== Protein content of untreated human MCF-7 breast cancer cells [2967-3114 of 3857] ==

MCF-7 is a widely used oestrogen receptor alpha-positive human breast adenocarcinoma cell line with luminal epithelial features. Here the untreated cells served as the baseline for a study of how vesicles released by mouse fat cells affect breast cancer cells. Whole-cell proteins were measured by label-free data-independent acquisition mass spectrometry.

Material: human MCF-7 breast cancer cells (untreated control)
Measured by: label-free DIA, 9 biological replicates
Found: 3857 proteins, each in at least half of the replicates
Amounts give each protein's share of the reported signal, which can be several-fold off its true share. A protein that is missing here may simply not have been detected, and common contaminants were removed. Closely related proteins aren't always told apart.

{"rank": 2967, "gene_name": "PTPN23", "protein_name": "Tyrosine-protein phosphatase non-receptor type 23", "abundance (ppm)": 24}
{"rank": 2968, "gene_name": "PTGFRN", "protein_name": "Prostaglandin F2 receptor negative regulator", "abundance (ppm)": 24}
{"rank": 2969, "gene_name": "CDK9", "protein_name": "Cyclin-dependent kinase 9", "abundance (ppm)": 24}
{"rank": 2970, "gene_name": "BACC1", "protein_name": "BPTF-associated chromatin complex component 1", "abundance (ppm)": 24}
{"rank": 2971, "gene_name": "HEATR1", "protein_name": "HEAT repeat-containing protein 1", "abundance (ppm)": 24}
{"rank": 2972, "gene_name": "BRIP1", "protein_name": "Fanconi anemia group J protein", "abundance (ppm)": 24}
{"rank": 2973, "gene_name": "FYTTD1", "protein_name": "UAP56-interacting factor", "abundance (ppm)": 24}
{"rank": 2974, "gene_name": "SFXN3", "protein_name": "Sideroflexin-3", "abundance (ppm)": 24}
{"rank": 2975, "gene_name": "FKBP5", "protein_name": "Peptidyl-prolyl cis-trans isomerase FKBP5", "abundance (ppm)": 24}
{"rank": 2976, "gene_name": "PDPK1", "protein_name": "3-phosphoinositide-dependent protein kinase 1", "abundance (ppm)": 24}
{"rank": 2977, "gene_name": "NARS2", "protein_name": "Asparaginyl-tRNA synthetase", "abundance (ppm)": 24}
{"rank": 2978, "gene_name": "LPAR1", "protein_name": "Lysophosphatidic acid receptor 1", "abundance (ppm)": 24}
{"rank": 2979, "gene_name": "INPPL1", "protein_name": "Phosphatidylinositol 3,4,5-trisphosphate 5-phosphatase 2", "abundance (ppm)": 24}
{"rank": 2980, "gene_name": "PLBD2", "protein_name": "Putative phospholipase B-like 2", "abundance (ppm)": 24}
{"rank": 2981, "gene_name": "XPNPEP3", "protein_name": "Xaa-Pro aminopeptidase 3", "abundance (ppm)": 24}
{"rank": 2982, "gene_name": "TRMT5", "protein_name": "tRNA (guanine(37)-N(1))-methyltransferase", "abundance (ppm)": 24}
{"rank": 2983, "gene_name": "MRPL10", "protein_name": "Large ribosomal subunit protein uL10m", "abundance (ppm)": 24}
{"rank": 2984, "gene_name": "LRRC57", "protein_name": "Leucine-rich repeat-containing protein 57", "abundance (ppm)": 24}
{"rank": 2985, "gene_name": "HBS1L", "protein_name": "HBS1-like protein", "abundance (ppm)": 24}
{"rank": 2986, "gene_name": "ZNF622", "protein_name": "Cytoplasmic 60S subunit biogenesis factor ZNF622", "abundance (ppm)": 24}
{"rank": 2987, "gene_name": "NQO2", "protein_name": "Ribosyldihydronicotinamide dehydrogenase [quinone]", "abundance (ppm)": 24}
{"rank": 2988, "gene_name": "TIMP1", "protein_name": "Metalloproteinase inhibitor 1", "abundance (ppm)": 24}
{"rank": 2989, "gene_name": "SDF2", "protein_name": "Stromal cell-derived factor 2", "abundance (ppm)": 24}
{"rank": 2990, "gene_name": "PPP1R10", "protein_name": "Serine/threonine-protein phosphatase 1 regulatory subunit 10", "abundance (ppm)": 24}
{"rank": 2991, "gene_name": "CDC23", "protein_name": "Cell division cycle protein 23 homolog", "abundance (ppm)": 24}
{"rank": 2992, "gene_name": "SLC30A7", "protein_name": "Zinc transporter 7", "abundance (ppm)": 24}
{"rank": 2993, "gene_name": "TRIAP1", "protein_name": "TP53-regulated inhibitor of apoptosis 1", "abundance (ppm)": 24}
{"rank": 2994, "gene_name": "C11orf68", "protein_name": "UPF0696 protein C11orf68", "abundance (ppm)": 24}
{"rank": 2995, "gene_name": "BYSL", "protein_name": "Bystin", "abundance (ppm)": 24}
{"rank": 2996, "gene_name": "RPIA", "protein_name": "Ribose-5-phosphate isomerase", "abundance (ppm)": 24}
{"rank": 2997, "gene_name": "SEC24A", "protein_name": "Protein transport protein Sec24A", "abundance (ppm)": 24}
{"rank": 2998, "gene_name": "AAR2", "protein_name": "Protein AAR2 homolog", "abundance (ppm)": 24}
{"rank": 2999, "gene_name": "PLCB3", "protein_name": "1-phosphatidylinositol 4,5-bisphosphate phosphodiesterase beta-3", "abundance (ppm)": 24}
{"rank": 3000, "gene_name": "NMRAL1", "protein_name": "NmrA-like family domain-containing protein 1", "abundance (ppm)": 24}
{"rank": 3001, "gene_name": "MPP7", "protein_name": "MAGUK p55 subfamily member 7", "abundance (ppm)": 24}
{"rank": 3002, "gene_name": "NUDT9", "protein_name": "ADP-ribose pyrophosphatase, mitochondrial", "abundance (ppm)": 24}
{"rank": 3003, "gene_name": "DAGLB", "protein_name": "Diacylglycerol lipase-beta", "abundance (ppm)": 24}
{"rank": 3004, "gene_name": "THOC6", "protein_name": "THO complex subunit 6", "abundance (ppm)": 24}
{"rank": 3005, "gene_name": "GTF3C3", "protein_name": "General transcription factor 3C polypeptide 3", "abundance (ppm)": 24}
{"rank": 3006, "gene_name": "LIMS1", "protein_name": "LIM and senescent cell antigen-like-containing domain protein 1", "abundance (ppm)": 24}
{"rank": 3007, "gene_name": "ABR", "protein_name": "Active breakpoint cluster region-related protein", "abundance (ppm)": 24}
{"rank": 3008, "gene_name": "MON2", "protein_name": "Protein MON2 homolog", "abundance (ppm)": 24}
{"rank": 3009, "gene_name": "VPS26B", "protein_name": "Vacuolar protein sorting-associated protein 26B", "abundance (ppm)": 24}
{"rank": 3010, "gene_name": "GALM", "protein_name": "Galactose mutarotase", "abundance (ppm)": 23}
{"rank": 3011, "gene_name": "MYO1D", "protein_name": "Unconventional myosin-Id", "abundance (ppm)": 23}
{"rank": 3012, "gene_name": "TBC1D5", "protein_name": "TBC1 domain family member 5", "abundance (ppm)": 23}
{"rank": 3013, "gene_name": "MTPAP", "protein_name": "Poly(A) RNA polymerase, mitochondrial", "abundance (ppm)": 23}
{"rank": 3014, "gene_name": "TBCE", "protein_name": "Tubulin-specific chaperone E", "abundance (ppm)": 23}
{"rank": 3015, "gene_name": "MAN2B1", "protein_name": "Lysosomal alpha-mannosidase", "abundance (ppm)": 23}
{"rank": 3016, "gene_name": "CIP2A", "protein_name": "Protein CIP2A", "abundance (ppm)": 23}
{"rank": 3017, "gene_name": "AASDHPPT", "protein_name": "L-aminoadipate-semialdehyde dehydrogenase-phosphopantetheinyl transferase", "abundance (ppm)": 23}
{"rank": 3018, "gene_name": "CCDC86", "protein_name": "Coiled-coil domain-containing protein 86", "abundance (ppm)": 23}
{"rank": 3019, "gene_name": "EIF2D", "protein_name": "Eukaryotic translation initiation factor 2D", "abundance (ppm)": 23}
{"rank": 3020, "gene_name": "HIKESHI", "protein_name": "Protein Hikeshi", "abundance (ppm)": 23}
{"rank": 3021, "gene_name": "PIGG", "protein_name": "GPI ethanolamine phosphate transferase 2, catalytic subunit", "abundance (ppm)": 23}
{"rank": 3022, "gene_name": "CBFB", "protein_name": "Core-binding factor subunit beta", "abundance (ppm)": 23}
{"rank": 3023, "gene_name": "ZMYND8", "protein_name": "MYND-type zinc finger-containing chromatin reader ZMYND8", "abundance (ppm)": 23}
{"rank": 3024, "gene_name": "ARAF", "protein_name": "Serine/threonine-protein kinase A-Raf", "abundance (ppm)": 23}
{"rank": 3025, "gene_name": "SRA1", "protein_name": "Steroid receptor RNA activator 1", "abundance (ppm)": 23}
{"rank": 3026, "gene_name": "CNNM4/CNNM2", "protein_name": "Metal transporter CNNM4", "abundance (ppm)": 23}
{"rank": 3027, "gene_name": "MRPL20", "protein_name": "Large ribosomal subunit protein bL20m", "abundance (ppm)": 23}
{"rank": 3028, "gene_name": "ANLN", "protein_name": "Anillin", "abundance (ppm)": 23}
{"rank": 3029, "gene_name": "NUP58", "protein_name": "Nucleoporin p58/p45", "abundance (ppm)": 23}
{"rank": 3030, "gene_name": "KIF22", "protein_name": "Kinesin-like protein KIF22", "abundance (ppm)": 23}
{"rank": 3031, "gene_name": "AP1G2", "protein_name": "AP-1 complex subunit gamma-like 2", "abundance (ppm)": 23}
{"rank": 3032, "gene_name": "SRPK2", "protein_name": "SRSF protein kinase 2", "abundance (ppm)": 23}
{"rank": 3033, "gene_name": "SPATS2", "protein_name": "Spermatogenesis-associated serine-rich protein 2", "abundance (ppm)": 23}
{"rank": 3034, "gene_name": "TOLLIP", "protein_name": "Toll-interacting protein", "abundance (ppm)": 23}
{"rank": 3035, "gene_name": "LACTB2", "protein_name": "Endoribonuclease LACTB2", "abundance (ppm)": 23}
{"rank": 3036, "gene_name": "CMSS1", "protein_name": "Protein CMSS1", "abundance (ppm)": 23}
{"rank": 3037, "gene_name": "VIPAS39", "protein_name": "Spermatogenesis-defective protein 39 homolog", "abundance (ppm)": 23}
{"rank": 3038, "gene_name": "POLR3C", "protein_name": "DNA-directed RNA polymerase III subunit RPC3", "abundance (ppm)": 23}
{"rank": 3039, "gene_name": "HPDL", "protein_name": "4-hydroxyphenylpyruvate dioxygenase-like protein", "abundance (ppm)": 23}
{"rank": 3040, "gene_name": "REPS1", "protein_name": "RalBP1-associated Eps domain-containing protein 1", "abundance (ppm)": 23}
{"rank": 3041, "gene_name": "MLH1", "protein_name": "DNA mismatch repair protein Mlh1", "abundance (ppm)": 23}
{"rank": 3042, "gene_name": "LMF2", "protein_name": "Lipase maturation factor 2", "abundance (ppm)": 23}
{"rank": 3043, "gene_name": "RING1", "protein_name": "E3 ubiquitin-protein ligase RING1", "abundance (ppm)": 23}
{"rank": 3044, "gene_name": "HIP1R", "protein_name": "Huntingtin-interacting protein 1-related protein", "abundance (ppm)": 23}
{"rank": 3045, "gene_name": "HELZ2", "protein_name": "3'-5' exoribonuclease HELZ2", "abundance (ppm)": 23}
{"rank": 3046, "gene_name": "KCMF1", "protein_name": "E3 ubiquitin-protein ligase KCMF1", "abundance (ppm)": 23}
{"rank": 3047, "gene_name": "COMMD10", "protein_name": "COMM domain-containing protein 10", "abundance (ppm)": 23}
{"rank": 3048, "gene_name": "JMJD6", "protein_name": "Bifunctional arginine demethylase and lysyl-hydroxylase JMJD6", "abundance (ppm)": 23}
{"rank": 3049, "gene_name": "NUMB", "protein_name": "Protein numb homolog", "abundance (ppm)": 23}
{"rank": 3050, "gene_name": "TRIM24", "protein_name": "Transcription intermediary factor 1-alpha", "abundance (ppm)": 23}
{"rank": 3051, "gene_name": "COG7", "protein_name": "Conserved oligomeric Golgi complex subunit 7", "abundance (ppm)": 23}
{"rank": 3052, "gene_name": "MGAT2", "protein_name": "Alpha-1,6-mannosyl-glycoprotein 2-beta-N-acetylglucosaminyltransferase", "abundance (ppm)": 23}
{"rank": 3053, "gene_name": "SUPV3L1", "protein_name": "ATP-dependent RNA helicase SUPV3L1, mitochondrial", "abundance (ppm)": 23}
{"rank": 3054, "gene_name": "CCND1", "protein_name": "G1/S-specific cyclin-D1", "abundance (ppm)": 23}
{"rank": 3055, "gene_name": "MRPL13", "protein_name": "Large ribosomal subunit protein uL13m", "abundance (ppm)": 23}
{"rank": 3056, "gene_name": "AUP1", "protein_name": "Lipid droplet-regulating VLDL assembly factor AUP1", "abundance (ppm)": 23}
{"rank": 3057, "gene_name": "PARVA", "protein_name": "Alpha-parvin", "abundance (ppm)": 23}
{"rank": 3058, "gene_name": "POLR1D", "protein_name": "DNA-directed RNA polymerases I and III subunit RPAC2", "abundance (ppm)": 23}
{"rank": 3059, "gene_name": "COIL", "protein_name": "Coilin", "abundance (ppm)": 23}
{"rank": 3060, "gene_name": "TIMMDC1", "protein_name": "Complex I assembly factor TIMMDC1, mitochondrial", "abundance (ppm)": 23}
{"rank": 3061, "gene_name": "CMTR1", "protein_name": "Cap-specific mRNA (nucleoside-2'-O-)-methyltransferase 1", "abundance (ppm)": 22}
{"rank": 3062, "gene_name": "PCM1", "protein_name": "Pericentriolar material 1 protein", "abundance (ppm)": 22}
{"rank": 3063, "gene_name": "POF1B", "protein_name": "Protein POF1B", "abundance (ppm)": 22}
{"rank": 3064, "gene_name": "SMPD4", "protein_name": "Sphingomyelin phosphodiesterase 4", "abundance (ppm)": 22}
{"rank": 3065, "gene_name": "EIF4EBP2", "protein_name": "Eukaryotic translation initiation factor 4E-binding protein 2", "abundance (ppm)": 22}
{"rank": 3066, "gene_name": "GUK1", "protein_name": "Guanylate kinase", "abundance (ppm)": 22}
{"rank": 3067, "gene_name": "MYD88", "protein_name": "Myeloid differentiation primary response protein MyD88", "abundance (ppm)": 22}
{"rank": 3068, "gene_name": "CASK", "protein_name": "Peripheral plasma membrane protein CASK", "abundance (ppm)": 22}
{"rank": 3069, "gene_name": "STK3", "protein_name": "Serine/threonine-protein kinase 3", "abundance (ppm)": 22}
{"rank": 3070, "gene_name": "AAMDC", "protein_name": "Mth938 domain-containing protein", "abundance (ppm)": 22}
{"rank": 3071, "gene_name": "INTS3", "protein_name": "Integrator complex subunit 3", "abundance (ppm)": 22}
{"rank": 3072, "gene_name": "LYRM7", "protein_name": "Complex III assembly factor LYRM7", "abundance (ppm)": 22}
{"rank": 3073, "gene_name": "PUM3", "protein_name": "Pumilio homolog 3", "abundance (ppm)": 22}
{"rank": 3074, "gene_name": "PTPN6", "protein_name": "Tyrosine-protein phosphatase non-receptor type 6", "abundance (ppm)": 22}
{"rank": 3075, "gene_name": "PDIA5", "protein_name": "Protein disulfide-isomerase A5", "abundance (ppm)": 22}
{"rank": 3076, "gene_name": "NUP160", "protein_name": "Nuclear pore complex protein Nup160", "abundance (ppm)": 22}
{"rank": 3077, "gene_name": "TSEN34", "protein_name": "tRNA-splicing endonuclease subunit Sen34", "abundance (ppm)": 22}
{"rank": 3078, "gene_name": "KDM3B", "protein_name": "Lysine-specific demethylase 3B", "abundance (ppm)": 22}
{"rank": 3079, "gene_name": "GPKOW", "protein_name": "G-patch domain and KOW motifs-containing protein", "abundance (ppm)": 22}
{"rank": 3080, "gene_name": "NEDD4L", "protein_name": "E3 ubiquitin-protein ligase NEDD4-like", "abundance (ppm)": 22}
{"rank": 3081, "gene_name": "DDX49", "protein_name": "Probable ATP-dependent RNA helicase DDX49", "abundance (ppm)": 22}
{"rank": 3082, "gene_name": "UBAP2", "protein_name": "Ubiquitin-associated protein 2", "abundance (ppm)": 22}
{"rank": 3083, "gene_name": "TMEM11", "protein_name": "Transmembrane protein 11, mitochondrial", "abundance (ppm)": 22}
{"rank": 3084, "gene_name": "YTHDC1", "protein_name": "YTH domain-containing protein 1", "abundance (ppm)": 22}
{"rank": 3085, "gene_name": "TRUB1", "protein_name": "Pseudouridylate synthase TRUB1", "abundance (ppm)": 22}
{"rank": 3086, "gene_name": "DIS3", "protein_name": "Exosome complex exonuclease RRP44", "abundance (ppm)": 22}
{"rank": 3087, "gene_name": "THOC1", "protein_name": "THO complex subunit 1", "abundance (ppm)": 22}
{"rank": 3088, "gene_name": "MMTAG2", "protein_name": "Multiple myeloma tumor-associated protein 2", "abundance (ppm)": 22}
{"rank": 3089, "gene_name": "COG1", "protein_name": "Conserved oligomeric Golgi complex subunit 1", "abundance (ppm)": 22}
{"rank": 3090, "gene_name": "TXNDC9", "protein_name": "Thioredoxin domain-containing protein 9", "abundance (ppm)": 22}
{"rank": 3091, "gene_name": "STX16", "protein_name": "Syntaxin-16", "abundance (ppm)": 22}
{"rank": 3092, "gene_name": "NUFIP2", "protein_name": "FMR1-interacting protein NUFIP2", "abundance (ppm)": 22}
{"rank": 3093, "gene_name": "HMGCR", "protein_name": "3-hydroxy-3-methylglutaryl-coenzyme A reductase", "abundance (ppm)": 22}
{"rank": 3094, "gene_name": "UBE3A", "protein_name": "Ubiquitin-protein ligase E3A", "abundance (ppm)": 22}
{"rank": 3095, "gene_name": "PHF6", "protein_name": "PHD finger protein 6", "abundance (ppm)": 22}
{"rank": 3096, "gene_name": "ARFGEF2", "protein_name": "Brefeldin A-inhibited guanine nucleotide-exchange protein 2", "abundance (ppm)": 22}
{"rank": 3097, "gene_name": "NUDT3", "protein_name": "Diphosphoinositol polyphosphate phosphohydrolase 1", "abundance (ppm)": 22}
{"rank": 3098, "gene_name": "RBBP5", "protein_name": "Retinoblastoma-binding protein 5", "abundance (ppm)": 22}
{"rank": 3099, "gene_name": "RAB3GAP2", "protein_name": "Rab3 GTPase-activating protein non-catalytic subunit", "abundance (ppm)": 22}
{"rank": 3100, "gene_name": "CNOT9", "protein_name": "CCR4-NOT transcription complex subunit 9", "abundance (ppm)": 22}
{"rank": 3101, "gene_name": "BRAT1", "protein_name": "Integrator complex assembly factor BRAT1", "abundance (ppm)": 22}
{"rank": 3102, "gene_name": "COMMD3", "protein_name": "COMM domain-containing protein 3", "abundance (ppm)": 22}
{"rank": 3103, "gene_name": "PSME4", "protein_name": "Proteasome activator complex subunit 4", "abundance (ppm)": 22}
{"rank": 3104, "gene_name": "GEMIN2", "protein_name": "Gem-associated protein 2", "abundance (ppm)": 22}
{"rank": 3105, "gene_name": "RPS6KA1", "protein_name": "Ribosomal protein S6 kinase alpha-1", "abundance (ppm)": 22}
{"rank": 3106, "gene_name": "COG2", "protein_name": "Conserved oligomeric Golgi complex subunit 2", "abundance (ppm)": 22}
{"rank": 3107, "gene_name": "HTRA2", "protein_name": "Serine protease HTRA2, mitochondrial", "abundance (ppm)": 22}
{"rank": 3108, "gene_name": "PPP6R1", "protein_name": "Serine/threonine-protein phosphatase 6 regulatory subunit 1", "abundance (ppm)": 22}
{"rank": 3109, "gene_name": "MAOA", "protein_name": "Amine oxidase [flavin-containing] A", "abundance (ppm)": 22}
{"rank": 3110, "gene_name": "KIF23", "protein_name": "Kinesin-like protein KIF23", "abundance (ppm)": 22}
{"rank": 3111, "gene_name": "EEFSEC", "protein_name": "Selenocysteine-specific elongation factor", "abundance (ppm)": 22}
{"rank": 3112, "gene_name": "ACTR10", "protein_name": "Actin-related protein 10", "abundance (ppm)": 22}
{"rank": 3113, "gene_name": "SDCBP", "protein_name": "Syntenin-1", "abundance (ppm)": 22}
{"rank": 3114, "gene_name": "AKAP8", "protein_name": "A-kinase anchor protein 8", "abundance (ppm)": 22}